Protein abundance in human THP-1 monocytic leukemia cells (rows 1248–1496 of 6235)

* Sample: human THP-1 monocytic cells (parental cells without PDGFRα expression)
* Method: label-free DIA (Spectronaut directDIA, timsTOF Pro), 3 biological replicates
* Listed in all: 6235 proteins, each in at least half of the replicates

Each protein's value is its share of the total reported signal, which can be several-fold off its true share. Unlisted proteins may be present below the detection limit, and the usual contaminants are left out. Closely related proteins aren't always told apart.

Rank	Symbol	Protein name	Share (ppm)
1248	NDUFB11	NADH dehydrogenase [ubiquinone] 1 beta subcomplex subunit 11, mitochondrial	140
1249	HK2	Hexokinase-2	140
1250	RPA1	Replication protein A 70 kDa DNA-binding subunit	140
1251	UBR7	Putative E3 ubiquitin-protein ligase UBR7	140
1252	MAGT1	Dolichyl-diphosphooligosaccharide--protein glycosyltransferase subunit MAGT1	140
1253	SLC35B2	Adenosine 3'-phospho 5'-phosphosulfate transporter 1	140
1254	SURF4	Surfeit locus protein 4	140
1255	BLVRB	Flavin reductase (NADPH)	140
1256	CHMP2A	Charged multivesicular body protein 2a	140
1257	PURA	Transcriptional activator protein Pur-alpha	140
1258	ATP5PB	ATP synthase peripheral stalk subunit b, mitochondrial	140
1259	POLR2B	DNA-directed RNA polymerase II subunit RPB2	140
1260	PTGR1	Prostaglandin reductase 1	140
1261	CLIC4	Chloride intracellular channel protein 4	140
1262	MRPL22	Large ribosomal subunit protein uL22m	140
1263	TECR	Very-long-chain enoyl-CoA reductase	140
1264	RPL36AL	Ribosomal protein eL42-like	140
1265	QKI	KH domain-containing RNA-binding protein QKI	140
1266	HLA-DRA	HLA class II histocompatibility antigen, DR alpha chain	140
1267	VAPB	Vesicle-associated membrane protein-associated protein B/C	140
1268	ECI1	Enoyl-CoA delta isomerase 1, mitochondrial	140
1269	AK3	GTP:AMP phosphotransferase AK3, mitochondrial	140
1270	FDFT1	Squalene synthase	140
1271	CMAS	N-acylneuraminate cytidylyltransferase	140
1272	RAVER1	Ribonucleoprotein PTB-binding 1	140
1273	ACSL4	Long-chain-fatty-acid--CoA ligase 4	140
1274	SART1	U4/U6.U5 tri-snRNP-associated protein 1	140
1275	SMARCE1	SWI/SNF-related matrix-associated actin-dependent regulator of chromatin subfamily E member 1	140
1276	SEC16A	Protein transport protein Sec16A	140
1277	HEATR1	HEAT repeat-containing protein 1	140
1278	SNX6	Sorting nexin-6	140
1279	DDX23	Probable ATP-dependent RNA helicase DDX23	140
1280	WDR82	WD repeat-containing protein 82	140
1281	BROX	BRO1 domain-containing protein BROX	140
1282	ERMP1	Endoplasmic reticulum metallopeptidase 1	140
1283	XPO5	Exportin-5	140
1284	MT-ATP6	ATP synthase F(0) complex subunit a	140
1285	BOP1	Ribosome biogenesis protein BOP1	140
1286	TXNRD1	Thioredoxin reductase 1, cytoplasmic	140
1287	SNX27	Sorting nexin-27	140
1288	MDN1	Midasin	140
1289	CASP1	Caspase-1	140
1290	FANCD2	Fanconi anemia group D2 protein	140
1291	LUC7L3	Luc7-like protein 3	140
1292	SBDS	Ribosome maturation protein SBDS	140
1293	DNM2	Dynamin-2	140
1294	SLIRP	SRA stem-loop-interacting RNA-binding protein, mitochondrial	140
1295	CNOT1	CCR4-NOT transcription complex subunit 1	140
1296	PPP4C	Serine/threonine-protein phosphatase 4 catalytic subunit	140
1297	PTPRC	Receptor-type tyrosine-protein phosphatase C	140
1298	PABPC1	Polyadenylate-binding protein 1	140
1299	INPPL1	Phosphatidylinositol 3,4,5-trisphosphate 5-phosphatase 2	140
1300	CAPZA2	F-actin-capping protein subunit alpha-2	140
1301	EPHX1	Epoxide hydrolase 1	140
1302	IARS2	Isoleucine--tRNA ligase, mitochondrial	140
1303	GTF3C2	General transcription factor 3C polypeptide 2	140
1304	UCHL5	Ubiquitin carboxyl-terminal hydrolase isozyme L5	140
1305	WBP2	WW domain-binding protein 2	140
1306	CERS2	Ceramide synthase 2	140
1307	AP3B1	AP-3 complex subunit beta-1	140
1308	PRRC1	Protein PRRC1	140
1309	MTHFD1L	Monofunctional C1-tetrahydrofolate synthase, mitochondrial	130
1310	CAB39	Calcium-binding protein 39	130
1311	NAA50	N-alpha-acetyltransferase 50	130
1312	KPNA3	Importin subunit alpha-4	130
1313	PSMG1	Proteasome assembly chaperone 1	130
1314	CDKN2AIP	CDKN2A-interacting protein	130
1315	CUL2	Cullin-2	130
1316	EIF3K	Eukaryotic translation initiation factor 3 subunit K	130
1317	HTATIP2	Protein HTATIP2	130
1318	PLCG2	1-phosphatidylinositol 4,5-bisphosphate phosphodiesterase gamma-2	130
1319	LARP4B	La-related protein 4B	130
1320	POLDIP3	Polymerase delta-interacting protein 3	130
1321	SMC3	Structural maintenance of chromosomes protein 3	130
1322	CARD9	Caspase recruitment domain-containing protein 9	130
1323	PITPNB	Phosphatidylinositol transfer protein beta isoform	130
1324	TMED5	Transmembrane emp24 domain-containing protein 5	130
1325	BLTP3A	Bridge-like lipid transfer protein family member 3A	130
1326	HEXA	Beta-hexosaminidase subunit alpha	130
1327	NHP2	H/ACA ribonucleoprotein complex subunit 2	130
1328	TBL3	Transducin beta-like protein 3	130
1329	FAM98B	Protein FAM98B	130
1330	BAZ1B	Tyrosine-protein kinase BAZ1B	130
1331	RDX	Radixin	130
1332	NUP98	Nuclear pore complex protein Nup98-Nup96	130
1333	RBM15	RNA-binding protein 15	130
1334	POLR2F	DNA-directed RNA polymerases I, II, and III subunit RPABC2	130
1335	RPA2	Replication protein A 32 kDa subunit	130
1336	GPS1	COP9 signalosome complex subunit 1	130
1337	CD53	Leukocyte surface antigen CD53	130
1338	CAST	Calpastatin	130
1339	GNPDA1	Glucosamine-6-phosphate deaminase 1	130
1340	ADD2	Beta-adducin	130
1341	TTLL12	Tubulin--tyrosine ligase-like protein 12	130
1342	RRP1	Ribosomal RNA processing protein 1 homolog A	130
1343	TM9SF2	Transmembrane 9 superfamily member 2	130
1344	ATP6V1E1	V-type proton ATPase subunit E 1	130
1345	EIF2S3	Eukaryotic translation initiation factor 2 subunit 3	130
1346	UFD1	Ubiquitin recognition factor in ER-associated degradation protein 1	130
1347	GSDMD	Gasdermin-D	130
1348	VPS26A	Vacuolar protein sorting-associated protein 26A	130
1349	UMPS	Uridine 5'-monophosphate synthase	130
1350	ECM1	Extracellular matrix protein 1	130
1351	ZFR	Zinc finger RNA-binding protein	130
1352	USP10	Ubiquitin carboxyl-terminal hydrolase 10	130
1353	SATB1	DNA-binding protein SATB1	130
1354	ETHE1	Persulfide dioxygenase ETHE1, mitochondrial	130
1355	PTPN7	Tyrosine-protein phosphatase non-receptor type 7	130
1356	EHD4	EH domain-containing protein 4	130
1357	CELF2	CUGBP Elav-like family member 2	130
1358	DRG1	Developmentally-regulated GTP-binding protein 1	130
1359	ILK	Scaffold protein ILK	130
1360	THUMPD1	THUMP domain-containing protein 1	130
1361	RAP1GDS1	Rap1 GTPase-GDP dissociation stimulator 1	130
1362	SSR4	Translocon-associated protein subunit delta	130
1363	FLNB	Filamin-B	130
1364	SULT1A1	Sulfotransferase 1A1	130
1365	CLCN7	H(+)/Cl(-) exchange transporter 7	130
1366	BPNT1	3'(2'),5'-bisphosphate nucleotidase 1	130
1367	GRSF1	G-rich sequence factor 1	130
1368	ECHDC1	Ethylmalonyl-CoA decarboxylase	130
1369	GFM1	Elongation factor G, mitochondrial	130
1370	GBA1	Lysosomal acid glucosylceramidase	130
1371	EMG1	Ribosomal RNA small subunit methyltransferase NEP1	130
1372	DYNC1LI1	Cytoplasmic dynein 1 light intermediate chain 1	130
1373	WDR18	WD repeat-containing protein 18	130
1374	CPSF3	Cleavage and polyadenylation specificity factor subunit 3	130
1375	GNS	N-acetylglucosamine-6-sulfatase	130
1376	DAD1	Dolichyl-diphosphooligosaccharide--protein glycosyltransferase subunit DAD1	130
1377	PTGES2	Prostaglandin E synthase 2	130
1378	NUDCD1	NudC domain-containing protein 1	130
1379	CASP3	Caspase-3	130
1380	ZC3H14	Zinc finger CCCH domain-containing protein 14	130
1381	KTN1	Kinectin	130
1382	ATXN10	Ataxin-10	130
1383	PDS5A	Sister chromatid cohesion protein PDS5 homolog A	130
1384	FLOT2	Flotillin-2	130
1385	ENSA	Alpha-endosulfine	130
1386	LMF2	Lipase maturation factor 2	130
1387	UBLCP1	Ubiquitin-like domain-containing CTD phosphatase 1	130
1388	MSH2	DNA mismatch repair protein Msh2	130
1389	RFT1	Man(5)GlcNAc(2)-PP-dolichol translocation protein RFT1	130
1390	UFL1	E3 UFM1-protein ligase 1	130
1391	STIM1	Stromal interaction molecule 1	130
1392	GTPBP4	GTP-binding protein 4	130
1393	BAG2	BAG family molecular chaperone regulator 2	130
1394	GLMN	Glomulin	130
1395	PPP6C	Serine/threonine-protein phosphatase 6 catalytic subunit	130
1396	TIMM50	Mitochondrial import inner membrane translocase subunit TIM50	130
1397	CSRP1	Cysteine and glycine-rich protein 1	130
1398	PSME3	Proteasome activator complex subunit 3	130
1399	HMGCS1	Hydroxymethylglutaryl-CoA synthase, cytoplasmic	130
1400	NDOR1	NADPH-dependent diflavin oxidoreductase 1	130
1401	CIAO1	Probable cytosolic iron-sulfur protein assembly protein CIAO1	130
1402	RAB8A	Ras-related protein Rab-8A	130
1403	SNRPC	U1 small nuclear ribonucleoprotein C	130
1404	SAR1A	Small COPII coat GTPase SAR1A	130
1405	RBM25	RNA-binding protein 25	130
1406	TIAL1	Nucleolysin TIAR	130
1407	RBM12	RNA-binding protein 12	130
1408	DDX24	ATP-dependent RNA helicase DDX24	130
1409	ATAD3A	ATPase family AAA domain-containing protein 3A	130
1410	PEPD	Xaa-Pro dipeptidase	130
1411	MRPL1	Large ribosomal subunit protein uL1m	130
1412	PYCR2	Pyrroline-5-carboxylate reductase 2	130
1413	SERPINB1	Leukocyte elastase inhibitor	130
1414	DCTN2	Dynactin subunit 2	130
1415	KIF2A	Kinesin-like protein KIF2A	130
1416	DYNLL1	Dynein light chain 1, cytoplasmic	130
1417	STAT3	Signal transducer and activator of transcription 3	130
1418	NOP2	28S rRNA (cytosine(4447)-C(5))-methyltransferase	130
1419	FUNDC2	FUN14 domain-containing protein 2	130
1420	MRPL38	Large ribosomal subunit protein mL38	130
1421	XPOT	Exportin-T	130
1422	JPT2	Jupiter microtubule associated homolog 2	130
1423	RTCA	RNA 3'-terminal phosphate cyclase	130
1424	WDR12	Ribosome biogenesis protein WDR12	130
1425	LSM4	U6 snRNA-associated Sm-like protein LSm4	130
1426	DHRS9	Dehydrogenase/reductase SDR family member 9	120
1427	SAE1	SUMO-activating enzyme subunit 1	120
1428	COPS3	COP9 signalosome complex subunit 3	120
1429	SLC25A11	Mitochondrial 2-oxoglutarate/malate carrier protein	120
1430	TRMT1	tRNA (guanine(26)-N(2))-dimethyltransferase	120
1431	FLAD1	FAD synthase	120
1432	RFC5	Replication factor C subunit 5	120
1433	DAP	Death-associated protein 1	120
1434	NUSAP1	Nucleolar and spindle-associated protein 1	120
1435	UTP18	U3 small nucleolar RNA-associated protein 18 homolog	120
1436	RSU1	Ras suppressor protein 1	120
1437	LCP2	Lymphocyte cytosolic protein 2	120
1438	MFAP1	Microfibrillar-associated protein 1	120
1439	RRBP1	Ribosome-binding protein 1	120
1440	SPTBN1	Spectrin beta chain, non-erythrocytic 1	120
1441	RNASEH2A	Ribonuclease H2 subunit A	120
1442	WDR3	WD repeat-containing protein 3	120
1443	TXLNA	Alpha-taxilin	120
1444	NSUN2	RNA cytosine C(5)-methyltransferase NSUN2	120
1445	AIMP2	Aminoacyl tRNA synthase complex-interacting multifunctional protein 2	120
1446	ITPR1	Inositol 1,4,5-trisphosphate-gated calcium channel ITPR1	120
1447	NAPA	Alpha-soluble NSF attachment protein	120
1448	MCCC2	Methylcrotonoyl-CoA carboxylase beta chain, mitochondrial	120
1449	SPART	Spartin	120
1450	ABCD3	ATP-binding cassette sub-family D member 3	120
1451	GLS	Glutaminase kidney isoform, mitochondrial	120
1452	SQSTM1	Sequestosome-1	120
1453	MOGS	Mannosyl-oligosaccharide glucosidase	120
1454	SLC30A7	Zinc transporter 7	120
1455	APPL1	DCC-interacting protein 13-alpha	120
1456	PGM1	Phosphoglucomutase-1	120
1457	USP5	Ubiquitin carboxyl-terminal hydrolase 5	120
1458	CD82	CD82 antigen	120
1459	PCYOX1L	Prenylcysteine oxidase 1-like	120
1460	SCRIB	Protein scribble homolog	120
1461	RP2	Protein XRP2	120
1462	NUDT5	ADP-sugar pyrophosphatase	120
1463	STUB1	E3 ubiquitin-protein ligase CHIP	120
1464	SCAF4	SR-related and CTD-associated factor 4	120
1465	MRPL45	Large ribosomal subunit protein mL45	120
1466	DENR	Density-regulated protein	120
1467	DDX27	Probable ATP-dependent RNA helicase DDX27	120
1468	SEC13	Protein SEC13 homolog	120
1469	DHX30	ATP-dependent RNA helicase DHX30	120
1470	RRP12	RRP12-like protein	120
1471	ACOT9	Acyl-coenzyme A thioesterase 9, mitochondrial	120
1472	NMI	N-myc-interactor	120
1473	GTPBP1	GTP-binding protein 1	120
1474	MSH6	DNA mismatch repair protein Msh6	120
1475	TP53BP1	TP53-binding protein 1	120
1476	CIRBP	Cold-inducible RNA-binding protein	120
1477	SLC2A5	Solute carrier family 2, facilitated glucose transporter member 5	120
1478	IRF3	Interferon regulatory factor 3	120
1479	DYNC1LI2	Cytoplasmic dynein 1 light intermediate chain 2	120
1480	SKP1	S-phase kinase-associated protein 1	120
1481	LSM6	U6 snRNA-associated Sm-like protein LSm6	120
1482	MGST3	Glutathione S-transferase 3, mitochondrial	120
1483	ARPC1A	Actin-related protein 2/3 complex subunit 1A	120
1484	SIGMAR1	Sigma non-opioid intracellular receptor 1	120
1485	HLA-B	HLA class I histocompatibility antigen, B alpha chain	120
1486	DPM1	Dolichol-phosphate mannosyltransferase subunit 1	120
1487	PHF6	PHD finger protein 6	120
1488	CPT2	Carnitine O-palmitoyltransferase 2, mitochondrial	120
1489	SEC61B	Protein transport protein Sec61 subunit beta	120
1490	ZC3H18	Zinc finger CCCH domain-containing protein 18	120
1491	ATP5MF	ATP synthase F(0) complex subunit f, mitochondrial	120
1492	SEPHS1	Selenide, water dikinase 1	120
1493	SMARCC2	SWI/SNF complex subunit SMARCC2	120
1494	BRD4	Bromodomain-containing protein 4	120
1495	NCKAP1L	Nck-associated protein 1-like	120
1496	UBE2N	Ubiquitin-conjugating enzyme E2 N	120